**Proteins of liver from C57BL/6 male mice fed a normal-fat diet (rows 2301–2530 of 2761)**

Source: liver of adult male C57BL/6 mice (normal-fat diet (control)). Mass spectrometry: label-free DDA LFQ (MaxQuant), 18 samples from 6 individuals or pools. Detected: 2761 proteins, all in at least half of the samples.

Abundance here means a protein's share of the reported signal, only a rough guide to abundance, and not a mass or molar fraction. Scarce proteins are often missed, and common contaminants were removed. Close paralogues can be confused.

2301. Tha1, L-threonine aldolase; 8.1 ppm
2302. Myo1e, Unconventional myosin-Ie; 8.1 ppm
2303. Enpp3, Ectonucleotide pyrophosphatase/phosphodiesterase family member 3; 8.1 ppm
2304. Vac14, Protein VAC14 homolog; 8.1 ppm
2305. Commd9, COMM domain-containing protein 9; 8 ppm
2306. Snrnp40, U5 small nuclear ribonucleoprotein 40 kDa protein; 8 ppm
2307. Mrps2, Small ribosomal subunit protein uS2m; 8 ppm
2308. Sugt1, Protein SGT1 homolog; 8 ppm
2309. Hexa, Beta-hexosaminidase subunit alpha; 8 ppm
2310. Serpinb9c, Serine (or cysteine) peptidase inhibitor, clade B, member 9c; 8 ppm
2311. Fkbp5, Peptidyl-prolyl cis-trans isomerase FKBP5; 8 ppm
2312. Nanp, N-acylneuraminate-9-phosphatase; 8 ppm
2313. Lbr, Delta(14)-sterol reductase LBR; 8 ppm
2314. Abhd16a, Phosphatidylserine lipase ABHD16A; 8 ppm
2315. Csk, Tyrosine-protein kinase CSK; 8 ppm
2316. Ppm1f, Protein phosphatase 1F; 8 ppm
2317. Irf3, Interferon regulatory factor 3; 7.9 ppm
2318. Rab43, Ras-related protein Rab-43; 7.9 ppm
2319. Anxa1, Annexin A1; 7.9 ppm
2320. Nt5c3a, Cytosolic 5'-nucleotidase 3A; 7.9 ppm
2321. Mapre3, Microtubule-associated protein RP/EB family member 3; 7.9 ppm
2322. Rhot2, Mitochondrial Rho GTPase 2; 7.9 ppm
2323. C8b, Complement component C8 beta chain; 7.9 ppm
2324. Tnks1bp1, 182 kDa tankyrase-1-binding protein; 7.9 ppm
2325. Srrm2, Serine/arginine repetitive matrix protein 2; 7.9 ppm
2326. Ppp2r5d, Serine/threonine-protein phosphatase 2A 56 kDa regulatory subunit; 7.8 ppm
2327. Usp4, Ubiquitin carboxyl-terminal hydrolase 4; 7.8 ppm
2328. Zfr, Zinc finger RNA-binding protein; 7.8 ppm
2329. Chd4, Chromodomain-helicase-DNA-binding protein 4; 7.8 ppm
2330. Glg1, Golgi apparatus protein 1; 7.8 ppm
2331. Cfhr4, Complement factor H-related 4; 7.8 ppm
2332. Hpn, Serine protease hepsin; 7.8 ppm
2333. Slc25a23, Mitochondrial adenyl nucleotide antiporter SLC25A23; 7.8 ppm
2334. Sh3bgrl2, SH3 domain-binding glutamic acid-rich-like protein 2; 7.8 ppm
2335. Pex7, Peroxisomal targeting signal 2 receptor; 7.8 ppm
2336. Atp6v1c1, V-type proton ATPase subunit C 1; 7.7 ppm
2337. Prkab1, 5'-AMP-activated protein kinase subunit beta-1; 7.7 ppm
2338. Ddrgk1, DDRGK domain-containing protein 1; 7.7 ppm
2339. Eif2b3, Translation initiation factor eIF2B subunit gamma; 7.6 ppm
2340. Lmf2, Lipase maturation factor 2; 7.6 ppm
2341. Akr1b8, Aldose reductase-related protein 2; 7.6 ppm
2342. Hmgb2, High mobility group protein B2; 7.6 ppm
2343. Tlcd4, TLC domain-containing protein 4; 7.6 ppm
2344. Rai14, Ankycorbin; 7.6 ppm
2345. Vmp1, Vacuole membrane protein 1; 7.5 ppm
2346. Mob1b/Mob1a, MOB kinase activator 1B; 7.5 ppm
2347. Mpi, Mannose-6-phosphate isomerase; 7.5 ppm
2348. Vkorc1l1, Vitamin K epoxide reductase complex subunit 1-like protein 1; 7.5 ppm
2349. Tmem97, Sigma intracellular receptor 2; 7.5 ppm
2350. Slc31a1, High affinity copper uptake protein 1; 7.5 ppm
2351. Chmp2a, Charged multivesicular body protein 2a; 7.5 ppm
2352. Abcd1, ATP-binding cassette sub-family D member 1; 7.4 ppm
2353. Slirp, SRA stem-loop-interacting RNA-binding protein, mitochondrial; 7.4 ppm
2354. Arl3, ADP-ribosylation factor-like protein 3; 7.4 ppm
2355. Nudt2, Bis(5'-nucleosyl)-tetraphosphatase [asymmetrical]; 7.4 ppm
2356. Zc3hav1, Zinc finger CCCH-type antiviral protein 1; 7.4 ppm
2357. Nlrx1, NLR family member X1; 7.4 ppm
2358. Snu13, NHP2-like protein 1; 7.4 ppm
2359. Ndufaf4, NADH dehydrogenase [ubiquinone] 1 alpha subcomplex assembly factor 4; 7.4 ppm
2360. Cavin2, Caveolae-associated protein 2; 7.4 ppm
2361. Naa50, N-alpha-acetyltransferase 50; 7.3 ppm
2362. Atxn10, Ataxin-10; 7.3 ppm
2363. Gna13, Guanine nucleotide-binding protein subunit alpha-13; 7.3 ppm
2364. Aup1, Lipid droplet-regulating VLDL assembly factor AUP1; 7.3 ppm
2365. Commd3, COMM domain-containing protein 3; 7.2 ppm
2366. Psme4, Proteasome activator complex subunit 4; 7.2 ppm
2367. Gar1, H/ACA ribonucleoprotein complex subunit 1; 7.2 ppm
2368. Stau1, Double-stranded RNA-binding protein Staufen homolog 1; 7.2 ppm
2369. Lrg1, Leucine-rich HEV glycoprotein; 7.2 ppm
2370. Bag6, Large proline-rich protein BAG6; 7.2 ppm
2371. Ndufaf3, NADH dehydrogenase [ubiquinone] 1 alpha subcomplex assembly factor 3; 7.1 ppm
2372. Sdr39u1, Epimerase family protein SDR39U1; 7.1 ppm
2373. Ncstn, Nicastrin; 7.1 ppm
2374. Ubqln1, Ubiquilin-1; 7.1 ppm
2375. Cyp2c55, Cytochrome P450 2C55; 7.1 ppm
2376. Opa3, Optic atrophy 3 protein homolog; 7.1 ppm
2377. Uba3, NEDD8-activating enzyme E1 catalytic subunit; 7.1 ppm
2378. Skic8, Superkiller complex protein 8; 7 ppm
2379. Hdac1, Histone deacetylase 1; 7 ppm
2380. Sphk2, Sphingosine kinase 2; 7 ppm
2381. Man2c1, Alpha-mannosidase 2C1; 7 ppm
2382. Colgalt1, Procollagen galactosyltransferase 1; 7 ppm
2383. Mrpl58, Large ribosomal subunit protein mL62; 7 ppm
2384. Adpgk, ADP-dependent glucokinase; 7 ppm
2385. Ddx39a, ATP-dependent RNA helicase DDX39A; 6.9 ppm
2386. Serpind1, Heparin cofactor 2; 6.9 ppm
2387. Iigp1c, Interferon inducible GTPase 1C; 6.9 ppm
2388. Dgat1, Diacylglycerol O-acyltransferase 1; 6.9 ppm
2389. Lsm2, U6 snRNA-associated Sm-like protein LSm2; 6.9 ppm
2390. Mapk9, Mitogen-activated protein kinase 9; 6.8 ppm
2391. Mrpl24, Large ribosomal subunit protein uL24m; 6.8 ppm
2392. Arhgap1, Rho GTPase-activating protein 1; 6.8 ppm
2393. Ndufv3, NADH:ubiquinone oxidoreductase core subunit V3; 6.8 ppm
2394. Cpsf6, Cleavage and polyadenylation specificity factor subunit 6; 6.7 ppm
2395. Zfyve1, Zinc finger FYVE domain-containing protein 1; 6.7 ppm
2396. Mrpl21, Large ribosomal subunit protein bL21m; 6.7 ppm
2397. Atxn2, Ataxin-2; 6.7 ppm
2398. Pcmt1, Protein-L-isoaspartate(D-aspartate) O-methyltransferase; 6.7 ppm
2399. Ptgr1, Prostaglandin reductase 1; 6.7 ppm
2400. Abracl, Costars family protein ABRACL; 6.7 ppm
2401. Larp4, La-related protein 4; 6.6 ppm
2402. Rap2c, Ras-related protein Rap-2c; 6.6 ppm
2403. Psmf1, Proteasome inhibitor PI31 subunit; 6.6 ppm
2404. Ptprd, Receptor-type tyrosine-protein phosphatase delta; 6.6 ppm
2405. Gbf1, Golgi-specific brefeldin A-resistance guanine nucleotide exchange factor 1; 6.6 ppm
2406. Eif2b1, Translation initiation factor eIF2B subunit alpha; 6.6 ppm
2407. Thop1, Thimet oligopeptidase; 6.6 ppm
2408. Tfr2, Transferrin receptor protein 2; 6.6 ppm
2409. Spg7, Mitochondrial inner membrane m-AAA protease component paraplegin; 6.6 ppm
2410. Nagk, N-acetyl-D-glucosamine kinase; 6.5 ppm
2411. Sod3, Extracellular superoxide dismutase [Cu-Zn]; 6.5 ppm
2412. Mrps15, Small ribosomal subunit protein uS15m; 6.5 ppm
2413. Cr1l, Complement component receptor 1-like protein; 6.5 ppm
2414. Fn3krp, Ketosamine-3-kinase; 6.5 ppm
2415. Mrps11, Small ribosomal subunit protein uS11m; 6.4 ppm
2416. Rprd1b, Regulation of nuclear pre-mRNA domain-containing protein 1B; 6.4 ppm
2417. Acox3, Peroxisomal acyl-coenzyme A oxidase 3; 6.4 ppm
2418. Yme1l1, ATP-dependent zinc metalloprotease YME1L1; 6.4 ppm
2419. Lypla2, Acyl-protein thioesterase 2; 6.4 ppm
2420. Lancl2, LanC-like protein 2; 6.3 ppm
2421. Fbxo3, F-box only protein 3; 6.3 ppm
2422. Sae1, SUMO-activating enzyme subunit 1; 6.3 ppm
2423. Abca8b, ABC-type organic anion transporter ABCA8B; 6.3 ppm
2424. Ppm1g, Protein phosphatase 1G; 6.3 ppm
2425. Cdipt, CDP-diacylglycerol--inositol 3-phosphatidyltransferase; 6.2 ppm
2426. Taf15, TAF15 RNA polymerase II, TATA box binding protein (TBP)-associated factor; 6.2 ppm
2427. Luc7l3, Luc7-like protein 3; 6.2 ppm
2428. Serpinf1, Pigment epithelium-derived factor; 6.2 ppm
2429. Tmem120a, Transmembrane protein 120A; 6.2 ppm
2430. Atp2b1, Plasma membrane calcium-transporting ATPase 1; 6.2 ppm
2431. Fetub, Fetuin-B; 6.2 ppm
2432. Hgsnat, Heparan-alpha-glucosaminide N-acetyltransferase; 6.2 ppm
2433. Cept1, Choline/ethanolaminephosphotransferase 1; 6.2 ppm
2434. Nudt5, ADP-sugar pyrophosphatase; 6.2 ppm
2435. Lancl1, Glutathione S-transferase LANCL1; 6.2 ppm
2436. Prkra, Interferon-inducible double-stranded RNA-dependent protein kinase activator A; 6.1 ppm
2437. Nedd8, Ubiquitin-like protein NEDD8; 6.1 ppm
2438. Psmb9, Proteasome subunit beta type-9; 6.1 ppm
2439. Dtd2, D-aminoacyl-tRNA deacylase 2; 6.1 ppm
2440. Bid, BH3-interacting domain death agonist; 6.1 ppm
2441. Hexb, Beta-hexosaminidase subunit beta; 6.1 ppm
2442. Elovl2, Very long chain fatty acid elongase 2; 6.1 ppm
2443. Pik3ap1, Phosphoinositide 3-kinase adapter protein 1; 6.1 ppm
2444. Ndufaf1, Complex I intermediate-associated protein 30, mitochondrial; 6.1 ppm
2445. Ca14, Carbonic anhydrase 14; 6.1 ppm
2446. Ttll12, Tubulin--tyrosine ligase-like protein 12; 6.1 ppm
2447. Cuta, Protein CutA; 6 ppm
2448. Palmd, Palmdelphin; 6 ppm
2449. Vamp3/Vamp2, Vesicle-associated membrane protein 3; 6 ppm
2450. Ndrg1, Protein NDRG1; 6 ppm
2451. Mrps17, Small ribosomal subunit protein uS17m; 6 ppm
2452. Macf1, Actin cross-linking family 7; 6 ppm
2453. Psmg1, Proteasome assembly chaperone 1; 6 ppm
2454. Cfi, Complement factor I; 6 ppm
2455. Lsm8, U6 snRNA-associated Sm-like protein LSm8; 6 ppm
2456. Cxadr, Coxsackievirus and adenovirus receptor homolog; 6 ppm
2457. Mien1, Migration and invasion enhancer 1; 6 ppm
2458. Pnkp, Bifunctional polynucleotide phosphatase/kinase; 5.9 ppm
2459. Slco2b1, Solute carrier organic anion transporter family member 2B1; 5.9 ppm
2460. Nhlrc2, NHL repeat-containing protein 2; 5.9 ppm
2461. Actr1b, Beta-centractin; 5.9 ppm
2462. Tap2, Antigen peptide transporter 2; 5.9 ppm
2463. Herc4, Probable E3 ubiquitin-protein ligase HERC4; 5.9 ppm
2464. Rragb, Ras-related GTP-binding protein B; 5.9 ppm
2465. Dhx29, ATP-dependent RNA helicase DHX29; 5.8 ppm
2466. Skic3, Superkiller complex protein 3; 5.8 ppm
2467. Cnot1, CCR4-NOT transcription complex subunit 1; 5.8 ppm
2468. Ptgs1, Prostaglandin G/H synthase 1; 5.8 ppm
2469. Trim14, Tripartite motif-containing protein 14; 5.8 ppm
2470. Ormdl2, ORM1-like protein 2; 5.8 ppm
2471. Ogt, UDP-N-acetylglucosamine--peptide N-acetylglucosaminyltransferase 110 kDa subunit; 5.8 ppm
2472. Mrpl14, Large ribosomal subunit protein uL14m; 5.8 ppm
2473. Rbx1, E3 ubiquitin-protein ligase RBX1; 5.8 ppm
2474. Pgap1, GPI inositol-deacylase; 5.7 ppm
2475. Mtif2, Translation initiation factor IF-2, mitochondrial; 5.7 ppm
2476. Cad, Multifunctional protein CAD; 5.7 ppm
2477. Gatd1, Glutamine amidotransferase-like class 1 domain-containing protein 1; 5.7 ppm
2478. Uap1l1, UDP-N-acetylhexosamine pyrophosphorylase-like protein 1; 5.7 ppm
2479. Brcc3, Lys-63-specific deubiquitinase BRCC36; 5.7 ppm
2480. Asrgl1, Isoaspartyl peptidase/L-asparaginase; 5.7 ppm
2481. Pelo, Protein pelota homolog; 5.6 ppm
2482. Tpk1, Thiamine pyrophosphokinase 1; 5.6 ppm
2483. Slc2a9, Solute carrier family 2, facilitated glucose transporter member 9; 5.6 ppm
2484. Ythdf3, YTH domain-containing family protein 3; 5.6 ppm
2485. Fkbp11, Peptidyl-prolyl cis-trans isomerase FKBP11; 5.6 ppm
2486. Drg2, Developmentally-regulated GTP-binding protein 2; 5.5 ppm
2487. Pld3, 5'-3' exonuclease PLD3; 5.5 ppm
2488. Arfip1, Arfaptin-1; 5.5 ppm
2489. Akt1s1, Proline-rich AKT1 substrate 1; 5.5 ppm
2490. Apol9b, Apolipoprotein L 9b; 5.5 ppm
2491. Fam136a, Protein FAM136A; 5.5 ppm
2492. Steap3, Metalloreductase STEAP3; 5.5 ppm
2493. Oasl1, 2'-5'-oligoadenylate synthase-like protein 1; 5.4 ppm
2494. Prpsap2, Phosphoribosyl pyrophosphate synthase-associated protein 2; 5.4 ppm
2495. F11r, Junctional adhesion molecule A; 5.4 ppm
2496. Slc25a25, Mitochondrial adenyl nucleotide antiporter SLC25A25; 5.4 ppm
2497. Chmp4b, Charged multivesicular body protein 4b; 5.4 ppm
2498. Sat2, Thialysine N-epsilon-acetyltransferase; 5.4 ppm
2499. Mrpl48, Large ribosomal subunit protein mL48; 5.4 ppm
2500. Mrpl47, Large ribosomal subunit protein uL29m; 5.4 ppm
2501. Osbpl8, Oxysterol-binding protein-related protein 8; 5.4 ppm
2502. Csnk2a2, Casein kinase II subunit alpha'; 5.3 ppm
2503. Mrps16, Small ribosomal subunit protein bS16m; 5.3 ppm
2504. Eif2b2, Translation initiation factor eIF2B subunit beta; 5.3 ppm
2505. Spag9, C-Jun-amino-terminal kinase-interacting protein 4; 5.3 ppm
2506. Stxbp3, Syntaxin-binding protein 3; 5.3 ppm
2507. Pcmtd1, Protein-L-isoaspartate O-methyltransferase domain-containing protein 1; 5.3 ppm
2508. Rexo2, Oligoribonuclease, mitochondrial; 5.2 ppm
2509. Gosr2, Golgi SNAP receptor complex member 2; 5.2 ppm
2510. Rdh10, Retinol dehydrogenase 10; 5.2 ppm
2511. Timmdc1, Complex I assembly factor TIMMDC1, mitochondrial; 5.2 ppm
2512. Slco1a4, Solute carrier organic anion transporter family member 1A4; 5.2 ppm
2513. Mfn1, Mitofusin-1; 5.2 ppm
2514. Srd5a1, 3-oxo-5-alpha-steroid 4-dehydrogenase 1; 5.2 ppm
2515. Wdr26, WD repeat-containing protein 26; 5.2 ppm
2516. Rwdd1, RWD domain-containing protein 1; 5.1 ppm
2517. Safb, Scaffold attachment factor B1; 5.1 ppm
2518. Nek7, Serine/threonine-protein kinase Nek7; 5.1 ppm
2519. Smu1, WD40 repeat-containing protein SMU1; 5.1 ppm
2520. Mrpl23, Large ribosomal subunit protein uL23m; 5.1 ppm
2521. Tcirg1, V-type proton ATPase subunit a; 5 ppm
2522. Ecm1, Extracellular matrix protein 1; 5 ppm
2523. Ece1, Endothelin-converting enzyme 1; 5 ppm
2524. Mpp1, 55 kDa erythrocyte membrane protein; 5 ppm
2525. Zyx, Zyxin; 5 ppm
2526. Hnf4a, Hepatocyte nuclear factor 4-alpha; 5 ppm
2527. Itpr2, Inositol 1,4,5-trisphosphate-gated calcium channel ITPR2; 5 ppm
2528. Ghitm, Growth hormone-inducible transmembrane protein; 4.9 ppm
2529. Mrpl49, Large ribosomal subunit protein mL49; 4.9 ppm
2530. Acbd3, Golgi resident protein GCP60; 4.9 ppm